Title: Acetyltransferase component of pyruvate dehydrogenase complex (CHLRE_09g386735v5), Chlamydomonas reinhardtii

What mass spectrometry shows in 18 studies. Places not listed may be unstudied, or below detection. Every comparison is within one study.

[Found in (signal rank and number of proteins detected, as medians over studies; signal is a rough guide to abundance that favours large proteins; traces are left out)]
- cultured cells; #690 of 2700 (16 studies, middle half 590 to 790)

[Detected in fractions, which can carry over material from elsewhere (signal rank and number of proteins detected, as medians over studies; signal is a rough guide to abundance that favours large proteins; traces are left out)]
- cultured cells, mitochondria; #47 of 600 (1 study)
- cultured cells, thylakoid membranes; #220 of 1300 (1 study)
- cultured cells, membranes; #460 of 1800 (1 study)